# NCOA2 Nuclear receptor coactivator 2, Homo sapiens

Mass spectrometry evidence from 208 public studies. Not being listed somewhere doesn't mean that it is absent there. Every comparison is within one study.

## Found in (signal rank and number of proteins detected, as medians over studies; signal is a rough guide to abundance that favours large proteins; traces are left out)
• RC-K8 cells — rank 1100 of 7800 (1 study)
• soleus muscle — rank 950 of 5800 (1 study)
• iPSC-derived dopaminergic neurons — rank 1200 of 8800 (1 study)
• NCI-H929 cells — rank 1400 of 8500 (1 study)
• JJN-3 cells — rank 1900 of 8400 (1 study)
• KBM-7 cells — rank 2000 of 7500 (1 study)
• brain organoids (Homo sapiens with Oropouche virus) — rank 1900 of 5200 (1 study)
• K029A cells — rank 2200 of 6600 (1 study)
• head and neck squamous cell carcinoma tumor — rank 2700 of 9200 (1 study)
• D283 Med cells — rank 2900 of 9600 (1 study)
• NALM-6 cells — rank 3100 of 8100 (1 study)
• VCaP cells — rank 2700 of 6300 (2 studies, 2200 to 3200)
• MEL202 R625G-DEG cells — rank 3000 of 7900 (1 study)
• iPSC-derived retinal pigment epithelium — rank 3000 of 7600 (1 study)
• iPSC-derived neuronal cells — rank 3100 of 7600 (1 study)
• Hs 578T cells — rank 2600 of 5500 (1 study)
• embryonic stem cells — rank 3600 of 9300 (2 studies, 3400 to 3900)
• 22Rv1 cells — rank 3100 of 6700 (3 studies, 2400 to 3200)
• cardiac organoids — rank 3100 of 6600 (1 study)
• AMO-1 cells — rank 2400 of 3900 (2 studies, 1400 to 3400)
• MDA-MB-468 cells — rank 4000 of 11000 (1 study)
• THP-1 cells — rank 3000 of 5900 (3 studies, 2400 to 4500)
• KG-1a cells — rank 3000 of 6000 (1 study)
• Huh7 cells — rank 3600 of 8200 (5 studies, 2600 to 4900)
• LNCaP AI cells — rank 3300 of 6700 (1 study)
• Panc 10.05 cells — rank 3000 of 5500 (1 study)
• KG-1 cells — rank 3200 of 6000 (1 study)
• Kasumi-1 cells — rank 2700 of 4300 (2 studies, 2600 to 2700)
• T47D cells — rank 2800 of 4800 (1 study)
• AsPC-1 cells — rank 3400 of 6700 (1 study)
• K562 cells — rank 3700 of 8100 (3 studies, 2100 to 5400)
• CD34+ hematopoietic stem/progenitor cells — rank 3500 of 7000 (1 study)
• MM.1S cells — rank 3500 of 7000 (3 studies, 3500 to 4700)
• induced neurons — rank 3700 of 7600 (3 studies, 2300 to 3800)
• HEK293T cells — rank 3500 of 7000 (10 studies, middle half 3200 to 4600)
• RKO cells — rank 3600 of 7100 (4 studies, 2200 to 4500)
• AML cells — rank 3300 of 5800 (2 studies, 2600 to 4000)
• SK-MEL-28 cells — rank 4500 of 11000 (1 study)
• OCI-Ly1 cells — rank 3900 of 7900 (1 study)
• Huh7 cells (Homo sapiens with MERS coronavirus) — rank 3600 of 6900 (1 study)
• BT-549 cells — rank 3400 of 6100 (2 studies, 3000 to 3900)
• iPSC-derived neurons — rank 4000 of 8200 (2 studies, 2700 to 5200)
• KM12L4a cells — rank 3300 of 5600 (1 study)
• iPSC-derived neural cells — rank 4000 of 8300 (1 study)
• NCI-H1568 cells — rank 3800 of 7200 (1 study)
• DAOY cells — rank 3700 of 7000 (1 study)
• HT-29 cells — rank 4100 of 8300 (2 studies, 3000 to 5100)
• HEK293T cells (Homo sapiens with Severe acute respiratory syndrome coronavirus 2) — rank 3300 of 5200 (1 study)
• LS180 cells — rank 4700 of 11000 (1 study)
• PC-3 cells — rank 3700 of 6900 (3 studies, 3500 to 4200)
• SEM cells — rank 4100 of 8100 (1 study)
• liver — rank 3600 of 6300 (2 studies, 2900 to 4400)
• 1321N1 cells — rank 4800 of 11000 (1 study)
• Merkel cell carcinoma xenograft tumor (Homo sapiens with Mus musculus) — rank 4800 of 11000 (1 study)
• A549-ACE2 cells — rank 3700 of 6300 (1 study)
• COR-L24 cells — rank 4300 of 8500 (1 study)
• induced pluripotent stem cells — rank 4200 of 8000 (7 studies, 3000 to 5600)
• A549-ACE2 cells (Homo sapiens with Severe acute respiratory syndrome coronavirus 2) — rank 3700 of 6300 (1 study)
• TT cells — rank 4300 of 8100 (1 study)
• HPAC cells — rank 3700 of 6100 (1 study)
• melanoma cells — rank 4100 of 7400 (1 study)
• A-498 cells — rank 4100 of 7400 (1 study)
• neurons — rank 3600 of 5800 (1 study)
• HFFF-TERT fibroblasts — rank 4000 of 7000 (1 study)
• MOLM-13 cells — rank 4200 of 7600 (2 studies, 3800 to 4600)
• bone marrow plasma cells — rank 3700 of 5900 (1 study)
• HFFF-TERT fibroblasts (Homo sapiens with Human betaherpesvirus 5) — rank 4300 of 7800 (1 study)
• foreskin fibroblasts — rank 4600 of 9000 (1 study)
• H1299 cells — rank 4200 of 7500 (2 studies, 3800 to 4600)
• OPM-2 cells — rank 4400 of 8100 (1 study)
• Jurkat cells — rank 4300 of 7700 (1 study)
• embryoid bodies — rank 4200 of 7200 (1 study)
• U2OS cells — rank 4300 of 7600 (7 studies, 1000 to 6000)
• GSC456 glioblastoma stem cells — rank 4200 of 7000 (1 study)
• LNCaP cells — rank 4400 of 7700 (2 studies, 3600 to 5100)
• MOLT-4 cells — rank 4000 of 6100 (1 study)
• KYSE-270 cells — rank 4600 of 8300 (1 study)
• HEK293 cells — rank 4500 of 7700 (12 studies, middle half 3600 to 5100)
• SK-N-BE(2) cells (Homo sapiens with Human alphaherpesvirus 3) — rank 3800 of 5600 (1 study)
• giant cell tumor of bone cells — rank 4300 of 7000 (1 study)
• RS4;11 cells — rank 3900 of 5800 (1 study)
• double-positive cells — rank 3900 of 5800 (1 study)
• HAP1 cells — rank 4400 of 7200 (7 studies, 3200 to 6500)
• SK-N-BE(2) cells — rank 3900 of 5600 (1 study)
• A549 cells — rank 4600 of 8000 (4 studies, 3700 to 5500)
• urothelial cells (Homo sapiens with BK polyomavirus) — rank 4500 of 7500 (1 study)
• renal proximal tubular epithelial cells — rank 4500 of 7500 (1 study)
• renal proximal tubular epithelial cells (Homo sapiens with BK polyomavirus) — rank 4500 of 7500 (1 study)
• HCT116 cells — rank 4600 of 7800 (5 studies, 4200 to 5500)
• A549-hACE2 cells — rank 4300 of 6700 (1 study)
• prostate cancer cells — rank 5200 of 9600 (1 study)
• osteosarcoma cells — rank 4500 of 7100 (1 study)
• SET-2 cells — rank 4100 of 5900 (1 study)
• colon organoids — rank 4400 of 6800 (1 study)
• lymphoma cell lines — rank 5100 of 9100 (1 study)
• tumor — rank 4200 of 6200 (1 study)
• A549-hACE2 cells (Homo sapiens with Severe acute respiratory syndrome coronavirus 2) — rank 4400 of 6700 (1 study)
• LP-1 cells — rank 4800 of 8100 (1 study)
• peripheral blood mononuclear cells — rank 4100 of 5900 (1 study)
• mammary xenograft tumor (Homo sapiens with Mus musculus) — rank 4800 of 8100 (1 study)
• MCF7 and T47D cells — rank 4600 of 7400 (1 study)
• HaCaT cells (Homo sapiens with Human alphaherpesvirus 1) — rank 4400 of 6600 (1 study)
• glioblastoma cells — rank 4600 of 7200 (1 study)
• urothelial cells — rank 4700 of 7500 (1 study)
• SH-SY5Y cells — rank 5300 of 9400 (5 studies, 4300 to 6000)
• Mast97 cells — rank 5100 of 8700 (1 study)
• mesenchymal stem cells — rank 4500 of 6900 (2 studies, 3900 to 5100)
• NCI-H660 cells — rank 5300 of 9500 (1 study)
• cancer cell lines — rank 4700 of 7300 (1 study)
• Ishikawa cells — rank 4500 of 6800 (1 study)
• OVCAR-3 cells — rank 5100 of 8700 (2 studies, 4900 to 5400)
• cultured breast cell line — rank 4600 of 6900 (1 study)
• HaCaT cells — rank 4500 of 6600 (1 study)
• MV4-11 cells — rank 4800 of 7400 (1 study)
• A549 cells (Homo sapiens with Influenza A virus) — rank 5200 of 8800 (2 studies, 5100 to 5300)
• cultured cancer cells — rank 5100 of 8300 (1 study)
• iPSC-derived cardiomyocytes — rank 5900 of 11000 (1 study)
• SW1990 cells — rank 4700 of 7000 (1 study)
• TEX cells — rank 4600 of 6800 (1 study)
• T-ALL cells — rank 4900 of 7500 (1 study)
• A375 cells — rank 5300 of 8600 (2 studies, 5000 to 5600)
• Huh7 cells (Homo sapiens with Severe acute respiratory syndrome coronavirus 2) — rank 5000 of 7600 (1 study)
• valve interstitial cells — rank 5000 of 7600 (1 study)
• HT-1080 cells — rank 5400 of 8900 (1 study)
• Ewing sarcoma cells — rank 4900 of 7300 (1 study)
• osteoblasts — rank 4900 of 7100 (1 study)
• HFFF-TERT fibroblasts (Homo sapiens with Vaccinia virus) — rank 4900 of 7200 (1 study)
• NB1 cells — rank 5300 of 8300 (2 studies, 4300 to 6300)
• KCNR cells — rank 5400 of 8700 (1 study)
• SU.86.86 cells — rank 5200 of 7900 (1 study)
• U937 cells — rank 5000 of 7300 (1 study)
• MD55A3 cells — rank 5100 of 7700 (1 study)
• EBC-1 cells — rank 4900 of 7100 (1 study)
• cerebral organoids — rank 5000 of 7200 (2 studies, 4700 to 5200)
• MAST109 cells — rank 5500 of 8700 (1 study)
• bone marrow mesenchymal stem cells — rank 4900 of 7100 (1 study)
• A2780 cells — rank 5000 of 7300 (1 study)
• ovarian tumor — rank 5100 of 7300 (1 study)
• Flp-In 293 cells — rank 5200 of 7700 (1 study)
• 293T cells — rank 5200 of 7600 (1 study)
• 293T cells (Homo sapiens with Severe acute respiratory syndrome coronavirus 2) — rank 5200 of 7600 (1 study)
• BT-20 cells — rank 5400 of 8100 (1 study)
• mobilized peripheral blood CD34+ cells — rank 5500 of 8300 (1 study)
• lung — rank 6100 of 9800 (2 studies, 5200 to 7100)
• T-REx-293 cells — rank 6000 of 8900 (1 study)
• HEK293 Flp-In cells — rank 5900 of 8400 (1 study)

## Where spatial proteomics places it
• nucleus — U2OS cells, NCI-H1568 cells, NCI-H1975 cells, NCI-H2009 cells, NCI-H727 cells
• nucleosol — HCC827 cells, MCF7 cells, NCI-H322 cells
• cytosol (UniProt gives nucleus) — HEK293 cells, A549 cells

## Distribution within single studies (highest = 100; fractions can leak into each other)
• HCC1569 cells 100, HCC70 cells 64, HCC1187 cells 61, HCC1937 cells 46, down to SK-BR-3 cells 33
• HCC1599 cells 100, HCC2157 cells 98, MDA-MB-453 cells 81, SUM185PE cells 76, down to MDA-MB-231 cells 50
• KG-1a cells 100, KG-1 cells 94, MOLM-13 cells 58, RS4;11 cells 52, down to PLB-985 cells 13
• SUP-B15 cells 100, RCH-ACV cells 68, P30-OHKUBO cells 67, 697 cells 62, down to Jurkat cells 28
• COR-L24 cells 100, TT cells 88, KYSE-270 cells 68, SU.86.86 cells 40
• Panc 10.05 cells 100, AsPC-1 cells 88, HPAC cells 66, PANC-1 cells 42, down to MIA PaCa-2 cells 22
• fractions of neural stem cells: cytosol 100, whole 93, nucleus 25

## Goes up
• 22Rv1 prostate cancer cells vs benign RWPE-1 cells, both in MEM [human 22Rv1 prostate cancer cells vs human RWPE-1 benign prostate epithelial cells]: 1.7× (n=3)
• Torin vs DMSO [cultured human cells (FamC set)]: 1.4× (n=4)
• 14 days of differentiation (PBS) vs undifferentiated [human neural stem cells differentiated in culture for 14 days vs human neural stem cells in culture]: 1.5× (n=3)
• C6L-deleted vs wild-type vaccinia virus infection (12 h) [human HFFF-TERT fibroblasts]: 1.4× (n=3)
• MG132 (from 2 h after infection) vs no MG132, in vaccinia virus infection at 12 h [human HFFF-TERT fibroblasts]: 2.1× (n=3)
• day 4 vs day 0 of neuronal differentiation [H9 human embryonic stem cells differentiating into induced neurons by NGN2 induction]: 1.3× (n=2)
• day 6 vs day 0 of neuronal differentiation [H9 human embryonic stem cells differentiating into induced neurons by NGN2 induction]: 1.5× (n=2)
• day 8 vs day 0 of neuronal differentiation [H9 human embryonic stem cells differentiating into induced neurons by NGN2 induction]: 1.6× (n=2)
• day 10 vs day 0 of neuronal differentiation [H9 human embryonic stem cells differentiating into induced neurons by NGN2 induction]: 1.6× (n=2)
• day 12 vs day 0 of neuronal differentiation [H9 human embryonic stem cells differentiating into induced neurons by NGN2 induction]: 1.5× (n=2)
• day 7 of neuronal induction vs undifferentiated iPSCs [human iPSC-derived cells carrying doxycycline-inducible NGN2, cultured feeder-free]: 2.4× (n=3)
• day 14 of neuronal induction vs undifferentiated iPSCs [human iPSC-derived cells carrying doxycycline-inducible NGN2, cultured feeder-free]: 1.8× (n=3)
• iPSC 201B7 vs parental dermal fibroblasts [human induced pluripotent stem cells 201B7 vs human dermal fibroblasts HDF1388 in culture]: 1.8× (n=3)
• day 10 of neuronal differentiation vs undifferentiated iPSCs [human KOLF2.1J iPSCs differentiated into neurons in culture]: 1.6× (n=5)
• radioresistant OE33R vs parental radiosensitive OE33P [human OE33 oesophageal adenocarcinoma cells]: 1.9× (n=4)
• differentiated vs undifferentiated, wild type [human SH-SY5Y neuroblastoma cells]: 1.6× (n=3)

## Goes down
• osteogenic induction for 14 days vs growth medium (day 0), mock control cells [human ASC/TERT1 adipose-derived mesenchymal stem cells carrying an empty vector]: 1.9× (n=3)
• osteogenic induction for 14 days vs growth medium (day 0), control shRNA cells [human ASC/TERT1 adipose-derived mesenchymal stem cells carrying a control shRNA vector]: 2.2× (n=3)
• 5 µM FRB44 vs untreated [patient-derived GNS166 glioma stem cells cultured as adherent neural stem cell cultures]: 2× (n=4)
• FOXRED1 knockout vs wild type [human HEK293T cells]: 1.5× (n=3)
• MG132 vs DMSO in complete medium [human HEK293T cells]: 1.8× (n=4)
• MLN4924 vs DMSO in complete medium [human HEK293T cells]: 1.5× (n=4)
• MG132 vs DMSO in cysteine-free medium [human HEK293T cells]: 1.9× (n=4)
• MLN4924 vs DMSO in cysteine-free medium [human HEK293T cells]: 1.6× (n=4)
• Zika virus infection vs mock, in empty-vector control cells [human Huh7.5 hepatoma cells transduced with lentivirus]: 3.2× (n=4)
• ATG12 knockout vs wild type [day-12 induced neurons derived from human H9 embryonic stem cells]: 1.5× (n=3)
• day 5 vs day 3 of doxycycline-induced NGN3 differentiation [human NGN3-inducible iPSC-derived neurons (NGN3m line) differentiated in culture]: 1.9× (n=3)
• day 4 of differentiation vs day 0 iPSCs [human Ff-I01 iPSCs differentiated into hepatocyte-like cells in 2D culture]: 2× (n=2)
• day 7 of differentiation vs day 0 iPSCs [human Ff-I01 iPSCs differentiated into hepatocyte-like cells in 2D culture]: 2× (n=3)
• day 9 of differentiation vs day 0 iPSCs [human Ff-I01 iPSCs differentiated into hepatocyte-like cells in 2D culture]: 1.9× (n=3)
• day 11 of differentiation vs day 0 iPSCs [human Ff-I01 iPSCs differentiated into hepatocyte-like cells in 2D culture]: 2.1× (n=3); this study has 3 more such comparisons
• chronic BRAF-inhibitor resistant vs parental, both DMSO-treated [human K029A melanoma cells]: 2.5× (n=3)
• day 120 vs day 40 in hSYN1::dTomato+ neurons [hSYN1::dTomato-positive cells FACS-sorted from telencephalic organoids grown from human H9 dual reporter stem cells]: 1.4× (n=3)
• 5 uM brequinar (24 h) vs DMSO [human PaTu-8988T pancreatic cancer cells]: 1.5× (n=3)
• signet ring carcinoma cells vs non-cancerous epithelial cells [laser-microdissected cells from formalin-fixed prostate tissue of a patient with signet ring cell carcinoma]: 2.5× (n=3)
• CTCF degradation by IAA (48 h) vs untreated [human SEM B-cell acute lymphoblastic leukemia cells carrying an auxin-inducible degron on CTCF]: 1.3× (n=3)
• 100 mM ethanol for 48 h vs untreated [human VL-17A cells (HepG2 derivative overexpressing alcohol dehydrogenase and CYP2E1)]: 1.6× (n=5)

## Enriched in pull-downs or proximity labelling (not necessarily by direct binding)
• N-terminal miniTurbo-SOX10 pull-down vs NLS-miniTurbo control [streptavidin pull-downs of biotinylated proteins from human A375 melanoma cells expressing miniTurbo-tagged SOX10 vs streptavidin pull-downs of biotinylated proteins from human A375 melanoma cells expressing nuclear-localized miniTurbo]: quantified only in mT-SOX10 (n=3)
• BRD9-TurboID vs mCherry-TurboID control [streptavidin pull-downs of biotinylated proteins from human A549 cells expressing BRD9-TurboID vs streptavidin pull-downs of biotinylated proteins from human A549 cells expressing mCherry-TurboID]: 6.3× (n=3)
• BirA*-GR pull-down vs BirA* alone, both with dexamethasone [BioID streptavidin pull-downs of BirA*-GR from human Flp-In T-REx 293 cells vs streptavidin pull-downs of BirA* control from human Flp-In T-REx 293 cells]: 490× (n=2)
• BirA*-FTO pull-down vs NLS-BirA* [streptavidin BioID pull-downs from human HEK293 T-REx Flp-In cells]: 2.1× (n=4)
• BirA*-CAPAM pull-down vs BirA* alone [streptavidin BioID pull-downs from human HEK293 T-REx Flp-In cells]: quantified only in CAPAM bait (n=3)
• BirA*-CAPAM pull-down vs NLS-BirA* [streptavidin BioID pull-downs from human HEK293 T-REx Flp-In cells]: quantified only in CAPAM bait (n=3)
• METTL3-BirA* (C-terminal) pull-down vs NLS-BirA* [streptavidin BioID pull-downs from human HEK293 T-REx Flp-In cells]: 2.3× (n=4)
• TurboID-PARP7 pull-down vs parental cells without TurboID [streptavidin pull-downs of biotinylated proteins from human HAP1 cells]: quantified only in TurboID-PARP7 (n=3)
• BirA*Flag-tLT330 pull-down vs BirA*Flag alone [streptavidin pull-downs from human HEK293 cells]: 4.4× (n=3)
• HDAC1-BirA* pull-down vs BirA*-NLS [streptavidin pull-downs from human HEK293T cells transiently expressing BirA* fusion proteins]: 2.5× (n=3)
• N-terminal BirA-PAX3-FOXO1 proximity labelling vs BirA alone [streptavidin pull-downs of biotinylated proteins from human HEK293T cells]: 48× (n=4)
• C-terminal BirA-PAX3-FOXO1 proximity labelling vs BirA alone [streptavidin pull-downs of biotinylated proteins from human HEK293T cells]: 130× (n=4)
• BioID-Myc-EYA4 pull-down vs BioID-Myc alone [streptavidin pull-downs of biotinylated proteins from human HEK293T cells expressing BioID-Myc constructs]: 4.8× (n=4)
• TRMT112-BirA* pull-down vs BirA* alone [BioID streptavidin pull-downs from human HEK293T cells]: quantified only in TRMT112 WT (n=5)
• NRF2 E79Q miniTurbo pull-down vs NLS-miniTurbo control [streptavidin pull-downs of biotinylated proteins from human HEK293T cells expressing miniTurbo fusions]: 73× (n=3)
• MAFG miniTurbo pull-down (DMSO) vs NLS-miniTurbo control [streptavidin pull-downs of biotinylated proteins from human HEK293T cells expressing miniTurbo fusions]: 7.7× (n=2)
• ZNF746 miniTurbo pull-down (DMSO) vs NLS-miniTurbo control [streptavidin pull-downs of biotinylated proteins from human HEK293T cells expressing miniTurbo fusions]: 100× (n=3)
• NUDT5-3xFlag pull-down vs untagged control pull-down [anti-FLAG pull-downs from human HEK293T cells]: 4.8× (n=3, technical repeats)
• FOXA1-BioID vs GFP-BioID [streptavidin pull-downs of BioID fusions from human LNCaP cells]: quantified only in FOXA1 bait (n=3)
• IRF9-TurboID vs TurboID-GFP, both with IFN-α2 for 120 min [streptavidin pull-downs of biotinylated proteins from human MRC-5/hTERT lung fibroblasts expressing TurboID fusions]: 4.7× (n=3)
• C/EBPα p42-BirA vs BirA alone [neutravidin pull-downs of biotinylated proteins from human NB4 cells expressing BirA ligase]: 47× (n=8)
• C/EBPα p30-BirA vs BirA alone [neutravidin pull-downs of biotinylated proteins from human NB4 cells expressing BirA ligase]: 8.4× (n=4)
• FOXA1-BioID vs GFP-BioID [streptavidin pull-downs of BioID fusions from human NCI-H660 cells]: quantified only in FOXA1 bait (n=3)
• FOXA2-BioID vs GFP-BioID [streptavidin pull-downs of BioID fusions from human NCI-H660 cells]: quantified only in FOXA2 bait (n=3)
• TurboID-PML wild type vs TurboID alone [streptavidin pull-downs from human U2OS cell lines stably expressing TurboID constructs]: quantified only in PML WT (n=3)
• TurboID-PML 3MAS mutant vs TurboID alone [streptavidin pull-downs from human U2OS cell lines stably expressing TurboID constructs]: quantified only in PML 3MAS (n=3)
• myc-BirA*-TLE1 proximity labelling vs myc-BirA* alone [streptavidin pull-downs from human U2OS cells expressing myc-BirA* constructs]: 5× (n=2)
• myc-BirA*-TLE3 proximity labelling vs myc-BirA* alone [streptavidin pull-downs from human U2OS cells expressing myc-BirA* constructs]: 11× (n=2)
• TurboID-TAp53β pull-down vs TurboID alone [streptavidin pull-downs from human U2OS Flp-In T-REx cells expressing TurboID fusions, induced with tetracycline for 24 h]: quantified only in TAp53β (n=3)
• TurboID-Δ133p53β pull-down vs TurboID alone [streptavidin pull-downs from human U2OS Flp-In T-REx cells expressing TurboID fusions, induced with tetracycline for 24 h]: quantified only in Δ133p53β (n=3)
• TurboID-Δ40p53α pull-down vs TurboID alone [streptavidin pull-downs from human U2OS Flp-In T-REx cells expressing TurboID fusions, induced with tetracycline for 24 h]: quantified only in Δ40p53α (n=3)
• SUMO2/3 pull-down vs IgG control pull-down, vehicle-treated [RIME chromatin pull-downs from human VCaP cells]: quantified only in SUMO DMSO vehicle (n=3)
• AR pull-down vs normal rabbit serum control pull-down, both with DHT for 2 h [RIME chromatin pull-downs from human VCaP cells]: quantified only in AR DMSO DHT (n=3)

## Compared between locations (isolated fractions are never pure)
• foreskin fibroblasts vs H9 embryonic stem cells [Homo sapiens]: 1.6× lower (n=3)
• foreskin fibroblasts vs HS980 embryonic stem cells [Homo sapiens]: 1.3× lower (n=3)
• nucleus vs whole cell input [human neural stem cells]: 3.1× lower (n=4)
• nucleus vs cytosol [human neural stem cells]: 3.8× lower (n=4)
• RKO cells vs iPSCs [Homo sapiens]: 1.3× higher (n=3)

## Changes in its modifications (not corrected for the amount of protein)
• K31 acetylation (Q15596): KANSL2 knockout vs wild type [human JJN3 multiple myeloma cells]: 1.5× higher (n=4)
• K713 acetylation (Q15596): KANSL2 knockout vs wild type [human JJN3 multiple myeloma cells]: 1.5× higher (n=4)
• K74 acetylation (Q15596): MS-275 (3 µM, 24 h) vs untreated [human HAP1 cells]: 1.4× lower (n=3)
• K751 acetylation (Q15596): MS-275 (3 µM, 24 h) vs untreated [human HAP1 cells]: 1.7× lower (n=3)
• K765 acetylation (Q15596): MS-275 (3 µM, 24 h) vs untreated [human HAP1 cells]: 1.3× lower (n=3)
• K78 acetylation (Q15596): MS-275 (3 µM, 24 h) vs untreated [human HAP1 cells]: 1.6× lower (n=3)
• K785 acetylation (Q15596): MS-275 (3 µM, 6 h) vs untreated [human HAP1 cells]: 1.4× lower (n=3)
• K785 acetylation (Q15596): KANSL2 knockout vs wild type [human JJN3 multiple myeloma cells]: 1.3× higher (n=4)
• K99 acetylation (Q15596): MS-275 (3 µM, 24 h) vs untreated [human HAP1 cells]: 1.6× lower (n=3)
• S210 phosphorylation (Q15596): vvDD-IL2 vaccinia virus infection vs mock [human PANC-1 pancreatic carcinoma cells]: 1.8× lower (n=4)
• S29 phosphorylation (Q15596): MRTX1257 (72 h) vs DMSO [human NCI-H358 lung cancer cells]: 1.3× higher (n=4)
• S29 phosphorylation (Q15596): vvDD-IL2 vaccinia virus infection vs mock [human PANC-1 pancreatic carcinoma cells]: 1.4× lower (n=4)
• S29 phosphorylation (Q15596): DYRK1A(WT)-SFB overexpression vs parental [human RPE-1 retinal pigment epithelial cells]: 1.5× lower (n=4)
• S29 phosphorylation (Q15596): kinase-dead DYRK1A(K188R)-SFB vs wild-type DYRK1A-SFB overexpression [human RPE-1 retinal pigment epithelial cells]: 1.4× higher (n=4)
• S474 phosphorylation (Q15596): 10% serum (10 min) vs untreated [human BT-474 cells]: 5.2× higher (n=4)
• S493 phosphorylation (Q15596): vvDD-IL2 vaccinia virus infection vs mock [human PANC-1 pancreatic carcinoma cells]: 1.9× lower (n=4)
• S493 phosphorylation (Q15596): GLP-1 (100 nM) vs buffer with 10 mM glucose [human pancreatic islets from an organ donor]: 24× higher (n=4)
• S493 phosphorylation (Q15596): semaglutide (100 nM) vs buffer with 10 mM glucose [human pancreatic islets from an organ donor]: 21× higher (n=4)
• S493 phosphorylation (Q15596): kinase-dead DYRK1A(K188R)-SFB vs wild-type DYRK1A-SFB overexpression [human RPE-1 retinal pigment epithelial cells]: 1.4× higher (n=4)
• S565 phosphorylation (Q15596): 10% serum (10 min) vs untreated [human cardiac myocytes (HCM) in culture]: 2× higher (n=4)
• S655 phosphorylation (Q15596): 10% serum (10 min) vs untreated [human cardiac myocytes (HCM) in culture]: 39× lower (n=4)
• S655 phosphorylation (Q15596): 10% serum (10 min) vs untreated [human DLD-1 cells]: 2.8× lower (n=4)
• S655 phosphorylation (Q15596): 4 days vs 0 min of differentiation [human pluripotent stem cells differentiating into cerebral organoids]: 1.6× higher (n=4)
• S655 phosphorylation (Q15596): 8 days vs 0 min of differentiation [human pluripotent stem cells differentiating into cerebral organoids]: 1.9× higher (n=4)
• S698 phosphorylation (Q15596): 4 days vs 0 min of differentiation [human pluripotent stem cells differentiating into cerebral organoids]: 1.5× higher (n=4)
• S698 phosphorylation (Q15596): 8 days vs 0 min of differentiation [human pluripotent stem cells differentiating into cerebral organoids]: 1.6× higher (n=4)
• S699 phosphorylation (Q15596): orthochromatic stage vs polychromatophilic stage [FACS-sorted erythroid cells from in vitro differentiation of human CD34+ hematopoietic stem and progenitor cells]: 2.3× higher (n=4)
• S699 phosphorylation (Q15596): MRTX1257 (24 h) vs DMSO [human NCI-H358 lung cancer cells]: 2× higher (n=4)
• S699 phosphorylation (Q15596): MRTX1257 (72 h) vs DMSO [human NCI-H358 lung cancer cells]: 1.7× higher (n=4)
• S699 phosphorylation (Q15596): vvDD-IL2 vaccinia virus infection vs mock [human PANC-1 pancreatic carcinoma cells]: 1.4× lower (n=4)
• S699 phosphorylation (Q15596): DYRK1A(WT)-SFB overexpression vs parental [human RPE-1 retinal pigment epithelial cells]: 1.6× lower (n=4)
• S699 phosphorylation (Q15596): kinase-dead DYRK1A(K188R)-SFB vs wild-type DYRK1A-SFB overexpression [human RPE-1 retinal pigment epithelial cells]: 1.4× higher (n=4)
• S699 phosphorylation (Q15596): 4 days vs 0 min of differentiation [human pluripotent stem cells differentiating into cerebral organoids]: 1.7× higher (n=4)
• S699 phosphorylation (Q15596): 8 days vs 0 min of differentiation [human pluripotent stem cells differentiating into cerebral organoids]: 1.6× higher (n=4)
• S736 phosphorylation (Q15596): MRTX1257 (24 h) vs DMSO [human NCI-H358 lung cancer cells]: 1.3× higher (n=4)
• S736 phosphorylation (Q15596): MRTX1257 (72 h) vs DMSO [human NCI-H358 lung cancer cells]: 1.4× higher (n=4)
• S736 phosphorylation (Q15596): cisplatin for 24 h vs untreated, V5 control cells [human OVCAR5 ovarian cancer cells]: 1.8× lower (n=4)
• S736 phosphorylation (Q15596): cisplatin for 24 h vs untreated, V5-CT45 cells [human OVCAR5 ovarian cancer cells]: 2.4× lower (n=4)
• S736 phosphorylation (Q15596): DYRK1A(WT)-SFB overexpression vs parental [human RPE-1 retinal pigment epithelial cells]: 1.3× lower (n=4)
• S736 phosphorylation (Q15596): kinase-dead DYRK1A(K188R)-SFB vs wild-type DYRK1A-SFB overexpression [human RPE-1 retinal pigment epithelial cells]: 1.3× higher (n=4)
• S771 phosphorylation (Q15596): 10% serum (10 min) vs untreated [human ML-1 cells]: 2.2× higher (n=4)
• S987 phosphorylation (Q15596): 10% serum (10 min) vs untreated [human BT-474 cells]: 3.6× lower (n=4)